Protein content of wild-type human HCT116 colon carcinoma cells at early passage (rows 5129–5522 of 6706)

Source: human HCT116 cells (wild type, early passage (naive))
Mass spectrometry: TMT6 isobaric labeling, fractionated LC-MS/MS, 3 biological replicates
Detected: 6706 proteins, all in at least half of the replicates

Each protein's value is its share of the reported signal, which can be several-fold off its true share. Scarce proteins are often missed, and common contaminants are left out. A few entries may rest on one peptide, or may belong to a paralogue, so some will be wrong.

PTPN13, Tyrosine-protein phosphatase non-receptor type 13 | 22 ppm
ERG28, Ergosterol biosynthetic protein 28 homolog | 22 ppm, detected in 2 of 3
DYNC2LI1, Cytoplasmic dynein 2 light intermediate chain 1 | 22 ppm, detected in 2 of 3
SEC14L3, SEC14-like protein 3 | 22 ppm, detected in 2 of 3
WDR76, WD repeat-containing protein 76 | 22 ppm, detected in 2 of 3
THUMPD2, THUMP domain-containing protein 2 | 22 ppm, detected in 2 of 3
ARHGAP21, Rho GTPase-activating protein 21 | 22 ppm
COASY, Bifunctional coenzyme A synthase | 22 ppm
ACAD8, Isobutyryl-CoA dehydrogenase, mitochondrial | 22 ppm
KLHL8, Kelch-like protein 8 | 22 ppm
IRF2, Interferon regulatory factor 2 | 22 ppm
OGFOD3, 2-oxoglutarate and iron-dependent oxygenase domain-containing protein 3 | 22 ppm
GMNN, Geminin | 22 ppm
AMN1, Protein AMN1 homolog | 22 ppm, detected in 2 of 3
CSTF2, Cleavage stimulation factor subunit 2 | 22 ppm
SGO2, Shugoshin 2 | 22 ppm, detected in 2 of 3
SMAP2, Stromal membrane-associated protein 2 | 22 ppm
SGPP1, Sphingosine-1-phosphate phosphatase 1 | 22 ppm
DOK1, Docking protein 1 | 22 ppm
PPIP5K1, Inositol hexakisphosphate and diphosphoinositol-pentakisphosphate kinase 1 | 22 ppm
MGAT1, Alpha-1,3-mannosyl-glycoprotein 2-beta-N-acetylglucosaminyltransferase | 22 ppm
MTO1, 5-taurinomethyluridine-[tRNA] synthase subunit MTO1, mitochondrial | 22 ppm
LZTS2, Leucine zipper putative tumor suppressor 2 | 22 ppm
OTULINL, Inactive ubiquitin thioesterase OTULINL | 22 ppm, detected in 2 of 3
ATP11B, Phospholipid-transporting ATPase IF | 22 ppm
ACAD10, Acyl-CoA dehydrogenase family member 10 | 22 ppm
PUDP, Pseudouridine-5'-phosphatase | 22 ppm, detected in 2 of 3
CTDSP1, Carboxy-terminal domain RNA polymerase II polypeptide A small phosphatase 1 | 22 ppm
CDC34, Ubiquitin-conjugating enzyme E2 R1 | 22 ppm
OSBPL5, Oxysterol-binding protein-related protein 5 | 22 ppm
CORO2A, Coronin-2A | 22 ppm, detected in 2 of 3
ZC3H8, Zinc finger CCCH domain-containing protein 8 | 22 ppm, detected in 2 of 3
MGST2, Microsomal glutathione S-transferase 2 | 22 ppm
SP2, Transcription factor Sp2 | 22 ppm, detected in 2 of 3
GEMIN8, Gem-associated protein 8 | 22 ppm
DGUOK, Deoxyguanosine kinase, mitochondrial | 22 ppm
PNKD, Probable thioesterase PNKD | 22 ppm
OCIAD2, OCIA domain-containing protein 2 | 22 ppm, detected in 2 of 3
PRKAR2B, cAMP-dependent protein kinase type II-beta regulatory subunit | 22 ppm
ZNF385A, Zinc finger protein 385A | 22 ppm
NEK11, Serine/threonine-protein kinase Nek11 | 22 ppm, detected in 2 of 3
ABCD1, ATP-binding cassette sub-family D member 1 | 22 ppm
RBMX2, RNA-binding motif protein, X-linked 2 | 22 ppm, detected in 2 of 3
FBXW9, F-box/WD repeat-containing protein 9 | 22 ppm, detected in 2 of 3
TRAPPC4, Trafficking protein particle complex subunit 4 | 22 ppm, detected in 2 of 3
ARMCX3, Armadillo repeat-containing X-linked protein 3 | 21 ppm
PRNP, Major prion protein | 21 ppm
HDHD2, Haloacid dehalogenase-like hydrolase domain-containing protein 2 | 21 ppm
ELOVL5, Very long chain fatty acid elongase 5 | 21 ppm, detected in 2 of 3
SUV39H1, Histone-lysine N-methyltransferase SUV39H1 | 21 ppm, detected in 2 of 3
NPAT, Protein NPAT | 21 ppm
SLC35E1, Solute carrier family 35 member E1 | 21 ppm, detected in 2 of 3
DSC2, Desmocollin-2 | 21 ppm
VAMP2, Vesicle-associated membrane protein 2 | 21 ppm
UBTD1, Ubiquitin domain-containing protein 1 | 21 ppm, detected in 2 of 3
MRPL33, Large ribosomal subunit protein bL33m | 21 ppm, detected in 2 of 3
DPY19L1, Protein C-mannosyl-transferase DPY19L1 | 21 ppm
E7EQ34, Golgi SNAP receptor complex member 2 | 21 ppm
RMI1, RecQ-mediated genome instability protein 1 | 21 ppm
PARVB, Beta-parvin | 21 ppm, detected in 2 of 3
AMZ2, Archaemetzincin-2 | 21 ppm
TRAM1, Translocating chain-associated membrane protein 1 | 21 ppm, detected in 2 of 3
CYB5R2, NADH-cytochrome b5 reductase 2 | 21 ppm
LSM3, U6 snRNA-associated Sm-like protein LSm3 | 21 ppm, detected in 2 of 3
ROR2, Receptor tyrosine kinase-like orphan receptor 2, isoform CRA_b | 21 ppm
CSNK1G3, Casein kinase I isoform gamma-3 | 21 ppm
TTC1, Tetratricopeptide repeat protein 1 | 21 ppm, detected in 2 of 3
PTP4A1, Protein tyrosine phosphatase type IVA 1 | 21 ppm, detected in 2 of 3
KIAA0319L, Dyslexia-associated protein KIAA0319-like protein | 21 ppm
DHRS4, Dehydrogenase/reductase SDR family member 4 | 21 ppm, detected in 2 of 3
CFAP97, Cilia- and flagella-associated protein 97 | 21 ppm
IMPACT, Protein IMPACT | 21 ppm
TMEM106B, Transmembrane protein 106B | 21 ppm, detected in 2 of 3
ENDOG, Endonuclease G, mitochondrial | 21 ppm, detected in 2 of 3
RAB3IL1, Guanine nucleotide exchange factor for Rab-3A | 21 ppm
PDF, Peptide deformylase, mitochondrial | 21 ppm
OSGEPL1, tRNA N6-adenosine threonylcarbamoyltransferase, mitochondrial | 21 ppm
RBMS1, RNA-binding motif, single-stranded-interacting protein 1 | 21 ppm, detected in 2 of 3
ULBP2, UL16-binding protein 2 | 21 ppm
PNPLA2, Patatin-like phospholipase domain-containing protein 2 | 21 ppm
CACNA2D2, Voltage-dependent calcium channel subunit alpha-2/delta-2 | 21 ppm, detected in 2 of 3
SAP30, Histone deacetylase complex subunit SAP30 | 21 ppm, detected in 2 of 3
TTL, Tubulin--tyrosine ligase | 21 ppm
DMTN, Dematin | 21 ppm
KDELR1, ER lumen protein-retaining receptor 1 | 21 ppm
PYROXD1, Pyridine nucleotide-disulfide oxidoreductase domain-containing protein 1 | 21 ppm
SAMD9, Sterile alpha motif domain-containing protein 9 | 21 ppm
BARD1, BRCA1-associated RING domain protein 1 | 21 ppm, detected in 2 of 3
C5orf22, UPF0489 protein C5orf22 | 21 ppm
ELMO1, Engulfment and cell motility protein 1 | 21 ppm, detected in 2 of 3
SLC25A30, Kidney mitochondrial carrier protein 1 | 21 ppm, detected in 2 of 3
ABCB6, ATP-binding cassette sub-family B member 6 | 21 ppm
ALKBH4, Alpha-ketoglutarate-dependent dioxygenase alkB homolog 4 | 21 ppm
CTU1, Cytoplasmic tRNA 2-thiolation protein 1 | 21 ppm
APPBP2, Amyloid protein-binding protein 2 | 21 ppm, detected in 2 of 3
BANP, Protein BANP | 21 ppm
NSD1, Histone-lysine N-methyltransferase, H3 lysine-36 specific | 21 ppm
FAM8A1, Protein FAM8A1 | 21 ppm
IFT122, Intraflagellar transport protein 122 homolog | 21 ppm
ACY1, Aminoacylase-1 | 21 ppm, detected in 2 of 3
TRIM41, E3 ubiquitin-protein ligase TRIM41 | 21 ppm
HDAC3, Histone deacetylase 3 | 21 ppm
TMEM38B, Transmembrane protein 38B, isoform CRA_b | 21 ppm, detected in 2 of 3
CAMK1, Calcium/calmodulin-dependent protein kinase type 1 | 21 ppm, detected in 2 of 3
TMEM41A, Transmembrane protein 41A | 21 ppm
ARHGEF5, Rho guanine nucleotide exchange factor 5 | 21 ppm
COPS8, COP9 signalosome complex subunit 8 | 21 ppm
TUBGCP6, Gamma-tubulin complex component 6 | 21 ppm
ARHGAP32, Rho GTPase-activating protein 32 | 20 ppm
ODAD3, Outer dynein arm-docking complex subunit 3 | 20 ppm
RAP1GAP, Rap1 GTPase-activating protein 1 | 20 ppm
TRPC4AP, Short transient receptor potential channel 4-associated protein | 20 ppm, detected in 2 of 3
SMAD5, Mothers against decapentaplegic homolog 5 | 20 ppm, detected in 2 of 3
ERI3, ERI1 exoribonuclease 3 | 20 ppm, detected in 2 of 3
SNX14, Sorting nexin-14 | 20 ppm
FAM111B, Serine protease FAM111B | 20 ppm
ODAD2, Outer dynein arm-docking complex subunit 2 | 20 ppm
MKL1, MKL/myocardin-like protein 1 | 20 ppm, detected in 2 of 3
IFT172, Intraflagellar transport protein 172 homolog | 20 ppm, detected in 2 of 3
PRKAR1B, cAMP-dependent protein kinase type I-beta regulatory subunit | 20 ppm
SLC30A6, Zinc transporter 6 | 20 ppm
NME2P1, Putative nucleoside diphosphate kinase | 20 ppm, detected in 2 of 3
SNX15, Sorting nexin-15 | 20 ppm, detected in 2 of 3
SPTBN2, Spectrin beta chain, non-erythrocytic 2 | 20 ppm
EPM2AIP1, EPM2A-interacting protein 1 | 20 ppm, detected in 2 of 3
DNAJC17, DnaJ homolog subfamily C member 17 | 20 ppm
PLEKHF2, Pleckstrin homology domain-containing family F member 2 | 20 ppm
PIEZO1, Piezo-type mechanosensitive ion channel component 1 | 20 ppm
UBOX5, RING finger protein 37 | 20 ppm
FBXL12, F-box/LRR-repeat protein 12 | 20 ppm
CEP192, Centrosomal protein of 192 kDa | 20 ppm
MPV17L2, Mpv17-like protein 2 | 20 ppm, detected in 2 of 3
MRPS12, Small ribosomal subunit protein uS12m | 20 ppm, detected in 2 of 3
SIPA1L3, Signal-induced proliferation-associated 1-like protein 3 | 20 ppm
SEL1L3, Protein sel-1 homolog 3 | 20 ppm, detected in 2 of 3
ZC3HAV1L, Zinc finger CCCH-type antiviral protein 1-like | 20 ppm
DDX4, Probable ATP-dependent RNA helicase DDX4 | 20 ppm, detected in 2 of 3
SLC25A4, ADP/ATP translocase 1 | 20 ppm
PXK, PX domain-containing protein kinase-like protein | 20 ppm, detected in 2 of 3
MICA, MHC class I polypeptide-related sequence A | 20 ppm, detected in 2 of 3
EDEM3, ER degradation-enhancing alpha-mannosidase-like protein 3 | 20 ppm
CNTNAP1, Contactin-associated protein 1 | 20 ppm
PMM1, Phosphomannomutase 1 | 20 ppm
MON1B, Vacuolar fusion protein MON1 homolog B | 20 ppm, detected in 2 of 3
SPG11, Spatacsin | 20 ppm
TMEM63B, CSC1-like protein 2 | 20 ppm
GMEB1, Glucocorticoid modulatory element-binding protein 1 | 20 ppm
MTCH1, Mitochondrial carrier homolog 1 | 20 ppm, detected in 2 of 3
DMXL1, DmX-like protein 1 | 20 ppm, detected in 2 of 3
GON4L, GON-4-like protein | 20 ppm
RPS6KC1, Ribosomal protein S6 kinase delta-1 | 20 ppm, detected in 2 of 3
WNT16, Protein Wnt | 20 ppm, detected in 2 of 3
RCC1L, RCC1-like G exchanging factor-like protein | 20 ppm, detected in 2 of 3
HMGN2, Non-histone chromosomal protein HMG-17 | 20 ppm
SLC33A1, Acetyl-coenzyme A transporter 1 | 20 ppm
LRCH4, Leucine-rich repeat and calponin homology domain-containing protein 4 | 20 ppm
YIPF5, Protein YIPF5 | 20 ppm
NDUFAF6, NADH dehydrogenase (ubiquinone) complex I, assembly factor 6 | 20 ppm
EXD2, Exonuclease 3'-5' domain-containing protein 2 | 20 ppm
MRM2, rRNA methyltransferase 2, mitochondrial | 20 ppm, detected in 2 of 3
FARP1, FERM, ARHGEF and pleckstrin domain-containing protein 1 | 20 ppm
NFATC1, Nuclear factor of-activated T-cells, cytoplasmic 1 | 20 ppm
WDR83, WD repeat domain-containing protein 83 | 20 ppm, detected in 2 of 3
BRPF1, Peregrin | 20 ppm
CIAO2A, Cytosolic iron-sulfur assembly component 2A | 20 ppm
NSUN6, tRNA (cytosine(72)-C(5))-methyltransferase NSUN6 | 20 ppm
DOP1B, Protein DOP1B | 20 ppm
PPP3CB, Serine/threonine-protein phosphatase 2B catalytic subunit beta isoform | 20 ppm
USF1, Upstream stimulatory factor 1 | 20 ppm
TUBA1C, Tubulin alpha-1C chain | 20 ppm
TPRKB, EKC/KEOPS complex subunit TPRKB | 20 ppm
NDUFS6, NADH dehydrogenase [ubiquinone] iron-sulfur protein 6, mitochondrial | 20 ppm
WDR91, WD repeat-containing protein 91 | 20 ppm
RPL39, Large ribosomal subunit protein eL39 | 20 ppm, detected in 2 of 3
SRF, Serum response factor | 20 ppm, detected in 2 of 3
ZCCHC7, Zinc finger CCHC domain-containing protein 7 | 20 ppm, detected in 2 of 3
DEPDC1B, DEP domain-containing protein 1B | 20 ppm, detected in 2 of 3
MAPK12, Mitogen-activated protein kinase 12 | 19 ppm
IFT56, Intraflagellar transport protein 56 | 19 ppm
SLC30A9, Proton-coupled zinc antiporter SLC30A9, mitochondrial | 19 ppm
CD276, CD276 antigen | 19 ppm
ISCA1, Iron-sulfur cluster assembly 1 homolog, mitochondrial | 19 ppm, detected in 2 of 3
CASP2, Caspase-2 | 19 ppm, detected in 2 of 3
TMBIM6, Bax inhibitor 1 | 19 ppm, detected in 2 of 3
LNPK, Endoplasmic reticulum junction formation protein lunapark | 19 ppm
MLYCD, Malonyl-CoA decarboxylase, mitochondrial | 19 ppm
GGPS1, Geranylgeranyl pyrophosphate synthase | 19 ppm, detected in 2 of 3
RRAGC, Ras-related GTP-binding protein C | 19 ppm, detected in 2 of 3
CLN5, Ceroid-lipofuscinosis neuronal protein 5 | 19 ppm, detected in 2 of 3
APOL2, Apolipoprotein L2 | 19 ppm
EFNB1, Ephrin-B1 | 19 ppm, detected in 2 of 3
HSF2, Heat shock factor protein 2 | 19 ppm, detected in 2 of 3
HMGXB4, HMG domain-containing protein 4 | 19 ppm
PAN2, PAN2-PAN3 deadenylation complex catalytic subunit PAN2 | 19 ppm, detected in 2 of 3
COL18A1, Collagen alpha-1(XVIII) chain | 19 ppm
ARHGAP19, Rho GTPase-activating protein 19 | 19 ppm
SELT, Selenoprotein T | 19 ppm
CKS2, Cyclin-dependent kinases regulatory subunit 2 | 19 ppm
WLS, Protein wntless homolog | 19 ppm
MIF4GD, MIF4G domain-containing protein | 19 ppm
C16ORF59, Tubulin epsilon and delta complex 2 | 19 ppm
PAN3, PAN2-PAN3 deadenylation complex subunit PAN3 | 19 ppm
BANF1, Barrier-to-autointegration factor | 19 ppm, detected in 2 of 3
SAP130, Histone deacetylase complex subunit SAP130 | 19 ppm
C19ORF47, Chromosome 19 open reading frame 47 | 19 ppm, detected in 2 of 3
WDCP, WD repeat and coiled-coil-containing protein | 19 ppm
MSANTD2, Myb/SANT-like DNA-binding domain-containing protein 2 | 19 ppm, detected in 2 of 3
GNB1L, Guanine nucleotide-binding protein subunit beta-like protein 1 | 19 ppm
SUPT20H, Transcription factor SPT20 homolog | 19 ppm, detected in 2 of 3
CASZ1, Zinc finger protein castor homolog 1 | 19 ppm, detected in 2 of 3
C8orf82, UPF0598 protein C8orf82 | 19 ppm, detected in 2 of 3
NDUFAF5, Arginine-hydroxylase NDUFAF5, mitochondrial | 19 ppm, detected in 2 of 3
ATN1, Atrophin-1 | 19 ppm, detected in 2 of 3
FEM1B, Protein fem-1 homolog B | 19 ppm
ATG2A, Autophagy-related protein 2 homolog A | 19 ppm, detected in 2 of 3
MSL1, Male-specific lethal 1 homolog | 19 ppm, detected in 2 of 3
ALG11, GDP-Man:Man(3)GlcNAc(2)-PP-Dol alpha-1,2-mannosyltransferase | 19 ppm, detected in 2 of 3
KIAA1211, Capping protein inhibiting regulator of actin dynamics | 19 ppm
RUSC1, AP-4 complex accessory subunit RUSC1 | 19 ppm
JAG1, Protein jagged-1 | 19 ppm, detected in 2 of 3
DERPC, Decreased expression in renal and prostate cancer protein | 19 ppm, detected in 2 of 3
L1CAM, Neural cell adhesion molecule L1 | 19 ppm
SLC25A10, Mitochondrial dicarboxylate carrier | 19 ppm, detected in 2 of 3
TMEM205, Transmembrane protein 205 | 19 ppm
RCE1, CAAX prenyl protease 2 | 19 ppm, detected in 2 of 3
PECR, Peroxisomal trans-2-enoyl-CoA reductase | 19 ppm, detected in 2 of 3
ALS2, Alsin | 19 ppm
C1GALT1C1, C1GALT1-specific chaperone 1 | 19 ppm, detected in 2 of 3
NFRKB, Nuclear factor related to kappa-B-binding protein | 19 ppm
KIAA0430, Meiosis arrest female protein 1 | 19 ppm, detected in 2 of 3
YPEL5, Protein yippee-like 5 | 19 ppm, detected in 2 of 3
TGFB1, Transforming growth factor beta-1 proprotein | 19 ppm, detected in 2 of 3
CLCN7, H(+)/Cl(-) exchange transporter 7 | 19 ppm
WDR81, WD repeat-containing protein 81 | 19 ppm
TJAP1, Tight junction-associated protein 1 | 19 ppm
MRPL14, Large ribosomal subunit protein uL14m | 19 ppm, detected in 2 of 3
CHD7, Chromodomain-helicase-DNA-binding protein 7 | 19 ppm
CALCOCO1, Calcium-binding and coiled-coil domain-containing protein 1 | 19 ppm
AMBRA1, Activating molecule in BECN1-regulated autophagy protein 1 | 19 ppm
SCML2, Sex comb on midleg-like protein 2 | 19 ppm
PLXND1, Plexin-D1 | 19 ppm, detected in 2 of 3
SEZ6L2, Seizure 6-like protein 2 | 19 ppm
ATXN3, Ataxin-3 | 19 ppm, detected in 2 of 3
GPR89A, Golgi pH regulator A | 19 ppm, detected in 2 of 3
ZCRB1, Zinc finger CCHC-type and RNA-binding motif-containing protein 1 | 19 ppm
PSD3, PH and SEC7 domain-containing protein 3 | 19 ppm, detected in 2 of 3
THOC7, THO complex subunit 7 | 19 ppm
NOP10, H/ACA ribonucleoprotein complex subunit 3 | 19 ppm, detected in 2 of 3
FANCB, Fanconi anemia group B protein | 19 ppm, detected in 2 of 3
PHACTR4, Phosphatase and actin regulator 4 | 19 ppm
PLBD2, Putative phospholipase B-like 2 | 18 ppm, detected in 2 of 3
DENND5B, DENN domain-containing protein 5B | 18 ppm
ZFYVE19, Abscission/NoCut checkpoint regulator | 18 ppm
RUNDC1, RUN domain-containing protein 1 | 18 ppm
NUBP1, Cytosolic Fe-S cluster assembly factor NUBP1 | 18 ppm
ARHGAP26, Rho GTPase-activating protein 26 | 18 ppm, detected in 2 of 3
DCTD, Deoxycytidylate deaminase | 18 ppm, detected in 2 of 3
MASTL, Serine/threonine-protein kinase greatwall | 18 ppm, detected in 2 of 3
EI24, Etoposide-induced protein 2.4 homolog | 18 ppm, detected in 2 of 3
RASAL2, Ras GTPase-activating protein nGAP | 18 ppm
ROMO1, Reactive oxygen species modulator 1 | 18 ppm, detected in 2 of 3
HPS3, BLOC-2 complex member HPS3 | 18 ppm, detected in 2 of 3
RGPD3, RanBP2-like and GRIP domain-containing protein 3 | 18 ppm, detected in 2 of 3
SDHAF4, Succinate dehydrogenase assembly factor 4, mitochondrial | 18 ppm, detected in 2 of 3
PTPN9, Tyrosine-protein phosphatase non-receptor type 9 | 18 ppm
NDST1, Bifunctional heparan sulfate N-deacetylase/N-sulfotransferase 1 | 18 ppm
ARL6, ADP-ribosylation factor-like protein 6 | 18 ppm
TMEM167B, Protein kish-B | 18 ppm, detected in 2 of 3
ZNF143, Zinc finger protein 143 | 18 ppm, detected in 2 of 3
SMDT1, Essential MCU regulator, mitochondrial | 18 ppm
MTMR3, Phosphatidylinositol-3,5-bisphosphate 3-phosphatase MTMR3 | 18 ppm
KBTBD4, Kelch repeat and BTB domain-containing protein 4 | 18 ppm
CLK2, Dual-specificity protein kinase CLK2 | 18 ppm, detected in 2 of 3
EPC2, Enhancer of polycomb homolog 2 | 18 ppm, detected in 2 of 3
TSPAN3, Tetraspanin-3 | 18 ppm, detected in 2 of 3
SPICE1, Spindle and centriole-associated protein 1 | 18 ppm, detected in 2 of 3
APOBEC3B, DNA dC->dU-editing enzyme APOBEC-3B | 18 ppm, detected in 2 of 3
SIRT2, NAD-dependent protein deacetylase sirtuin-2 | 18 ppm
NCAPH2, Condensin-2 complex subunit H2 | 18 ppm
ZMYM1, Zinc finger MYM-type protein 1 | 18 ppm, detected in 2 of 3
CEP95, Centrosomal protein of 95 kDa | 18 ppm
MRPL54, Large ribosomal subunit protein mL54 | 18 ppm, detected in 2 of 3
RGL3, Ral guanine nucleotide dissociation stimulator-like 3 | 18 ppm
CNBP, CCHC-type zinc finger nucleic acid binding protein | 18 ppm, detected in 2 of 3
DGKQ, Diacylglycerol kinase | 18 ppm
BRSK2, Serine/threonine-protein kinase BRSK2 | 18 ppm
GALNT6, Polypeptide N-acetylgalactosaminyltransferase 6 | 18 ppm
RANBP6, Ran-binding protein 6 | 18 ppm, detected in 2 of 3
F2RL1, Proteinase-activated receptor 2 | 18 ppm, detected in 2 of 3
RING1, E3 ubiquitin-protein ligase RING1 | 18 ppm
PGLS, 6-phosphogluconolactonase | 18 ppm, detected in 2 of 3
SCD5, Stearoyl-CoA desaturase 5 | 18 ppm, detected in 2 of 3
ALAD, Delta-aminolevulinic acid dehydratase | 18 ppm, detected in 2 of 3
PEX6, Peroxisomal ATPase PEX6 | 18 ppm
SENP2, Sentrin-specific protease 2 | 18 ppm, detected in 2 of 3
ANKH, Mineralization regulator ANKH | 18 ppm, detected in 2 of 3
OSBPL10, Oxysterol-binding protein-related protein 10 | 18 ppm
SHROOM3, Protein Shroom3 | 18 ppm, detected in 2 of 3
CDK18, Cyclin-dependent kinase 18 | 18 ppm
PPP2R3A, Serine/threonine-protein phosphatase 2A regulatory subunit B'' subunit alpha | 18 ppm, detected in 2 of 3
UBE2R2, Ubiquitin-conjugating enzyme E2 R2 | 18 ppm
PHF20L1, PHD finger protein 20-like protein 1 | 18 ppm
POLR2D, DNA-directed RNA polymerase II subunit RPB4 | 18 ppm, detected in 2 of 3
ERF, ETS domain-containing transcription factor ERF | 18 ppm
SECISBP2L, Selenocysteine insertion sequence-binding protein 2-like | 18 ppm
CD151, Tetraspanin | 18 ppm
NEK6, Serine/threonine-protein kinase Nek6 | 18 ppm, detected in 2 of 3
MARCHF5, E3 ubiquitin-protein ligase MARCHF5 | 18 ppm
RAD51C, DNA repair protein RAD51 homolog 3 | 18 ppm
SLC9A6, Sodium/hydrogen exchanger 6 | 18 ppm
HMGN5, High mobility group nucleosome-binding domain-containing protein 5 | 18 ppm
YIPF3, Protein YIPF3 | 18 ppm, detected in 2 of 3
THEMIS2, Protein THEMIS2 | 18 ppm
MANEA, Glycoprotein endo-alpha-1,2-mannosidase | 18 ppm
B3GLCT, Beta-1,3-glucosyltransferase | 18 ppm
FHL1, Four and a half LIM domains protein 1 | 18 ppm, detected in 2 of 3
TMEM259, Membralin | 18 ppm, detected in 2 of 3
CLCN2, Chloride channel protein 2 | 18 ppm, detected in 2 of 3
LRRC20, Leucine rich repeat containing 20, isoform CRA_e | 18 ppm, detected in 2 of 3
ZFAND6, AN1-type zinc finger protein 6 | 18 ppm, detected in 2 of 3
SNRPF, Small nuclear ribonucleoprotein F | 18 ppm
IQSEC2, IQ motif and SEC7 domain-containing protein 2 | 18 ppm
CEP83, Centrosomal protein of 83 kDa | 18 ppm, detected in 2 of 3
NQO2, Ribosyldihydronicotinamide dehydrogenase [quinone] | 17 ppm, detected in 2 of 3
RAPGEF2, Rap guanine nucleotide exchange factor 2 | 17 ppm
CCDC71, Coiled-coil domain-containing protein 71 | 17 ppm, detected in 2 of 3
PPP3R1, Calcineurin subunit B type 1 | 17 ppm, detected in 2 of 3
TNRC18, Trinucleotide repeat-containing gene 18 protein | 17 ppm
MICALL1, MICAL-like protein 1 | 17 ppm
UBL5, Ubiquitin-like protein 5 | 17 ppm, detected in 2 of 3
IBA57, Iron-sulfur cluster assembly factor IBA57, mitochondrial | 17 ppm
ABL2, Tyrosine-protein kinase ABL2 | 17 ppm
WEE1, Wee1-like protein kinase | 17 ppm
GDE1, Glycerophosphodiester phosphodiesterase 1 | 17 ppm, detected in 2 of 3
GORAB, RAB6-interacting golgin | 17 ppm, detected in 2 of 3
WDTC1, WD and tetratricopeptide repeats protein 1 | 17 ppm
SEPT6, Septin 6, isoform CRA_b | 17 ppm, detected in 2 of 3
NSMCE2, E3 SUMO-protein ligase NSE2 | 17 ppm
MRFAP1, MORF4 family-associated protein 1 | 17 ppm, detected in 2 of 3
MED4, Mediator of RNA polymerase II transcription subunit 4 | 17 ppm
TNFAIP8L1, Tumor necrosis factor alpha-induced protein 8-like protein 1 | 17 ppm, detected in 2 of 3
ZFPL1, Zinc finger protein-like 1 | 17 ppm
PPFIA3, Liprin-alpha-3 | 17 ppm
TEFM, Transcription elongation factor, mitochondrial | 17 ppm, detected in 2 of 3
PSMG3, Proteasome assembly chaperone 3 | 17 ppm
RBM47, RNA-binding protein 47 | 17 ppm
MICB, MHC class I polypeptide-related sequence B | 17 ppm
GPR108, Protein GPR108 | 17 ppm, detected in 2 of 3
MITD1, MIT domain-containing protein 1 | 17 ppm
RUFY2, RUN and FYVE domain-containing protein 2 | 17 ppm, detected in 2 of 3
HOMER1, Homer protein homolog 1 | 17 ppm
CEP128, Centrosomal protein of 128 kDa | 17 ppm
DCAF10, DDB1- and CUL4-associated factor 10 | 17 ppm, detected in 2 of 3
C1orf198, Uncharacterized protein C1orf198 | 17 ppm, detected in 2 of 3
SIK3, Serine/threonine-protein kinase SIK3 | 17 ppm, detected in 2 of 3
NOCT, Nocturnin | 17 ppm
SH2D3A, SH2 domain-containing protein 3A | 17 ppm
ACOT8, Acyl-coenzyme A thioesterase 8 | 17 ppm, detected in 2 of 3
NUP43, Nucleoporin Nup43 | 17 ppm, detected in 2 of 3
RNF5, E3 ubiquitin-protein ligase RNF5 | 17 ppm, detected in 2 of 3
SLC20A2, Sodium-dependent phosphate transporter 2 | 17 ppm
ZBTB40, Zinc finger and BTB domain-containing protein 40 | 17 ppm
GSDME, Gasdermin-E | 17 ppm, detected in 2 of 3
DENND1A, DENN domain-containing protein 1A | 17 ppm
TP53BP2, Apoptosis-stimulating of p53 protein 2 | 17 ppm, detected in 2 of 3
SPIRE1, Protein spire homolog 1 | 17 ppm
TMEM160, Transmembrane protein 160 | 17 ppm
B4GALT7, Beta-1,4-galactosyltransferase 7 | 17 ppm, detected in 2 of 3
CEP250, Centrosome-associated protein CEP250 | 17 ppm, detected in 2 of 3
SNRNP27, U4/U6.U5 small nuclear ribonucleoprotein 27 kDa protein | 17 ppm, detected in 2 of 3
SNX13, Sorting nexin 13, isoform CRA_g | 17 ppm
SLC39A6, Zinc transporter ZIP6 | 17 ppm, detected in 2 of 3
SIGIRR, Single Ig IL-1-related receptor | 17 ppm, detected in 2 of 3
PEX11B, Peroxisomal membrane protein 11B | 17 ppm, detected in 2 of 3
POP5, Ribonuclease P/MRP protein subunit POP5 | 17 ppm, detected in 2 of 3
EPHB4, Ephrin type-B receptor 4 | 17 ppm
TUBGCP5, Gamma-tubulin complex component | 17 ppm
COQ6, Ubiquinone biosynthesis monooxygenase COQ6, mitochondrial | 17 ppm
MED30, Mediator of RNA polymerase II transcription subunit 30 | 17 ppm
AREL1, Apoptosis-resistant E3 ubiquitin protein ligase 1 | 17 ppm, detected in 2 of 3
TPRN, Taperin | 17 ppm, detected in 2 of 3
TOMM22, Mitochondrial import receptor subunit TOM22 homolog | 17 ppm, detected in 2 of 3
TPST1, Protein-tyrosine sulfotransferase 1 | 17 ppm, detected in 2 of 3
L3MBTL2, Lethal(3)malignant brain tumor-like protein 2 | 17 ppm
TRMT13, tRNA:m(4)X modification enzyme TRM13 homolog | 17 ppm, detected in 2 of 3
RIMOC1, RAB7A-interacting MON1-CCZ1 complex subunit 1 | 17 ppm
SEC14L2, SEC14-like protein 2 | 17 ppm
NFYA, Nuclear transcription factor Y subunit alpha | 17 ppm
PDCD6, Programmed cell death protein 6 | 17 ppm, detected in 2 of 3
TRIM36, E3 ubiquitin-protein ligase TRIM36 | 17 ppm, detected in 2 of 3
NAGLU, Alpha-N-acetylglucosaminidase | 17 ppm, detected in 2 of 3
MUTYH, A/G-specific adenine DNA glycosylase | 17 ppm, detected in 2 of 3
ALG10, Dol-P-Glc:Glc(2)Man(9)GlcNAc(2)-PP-Dol alpha-1,2-glucosyltransferase | 17 ppm
DAB2, Disabled homolog 2 | 17 ppm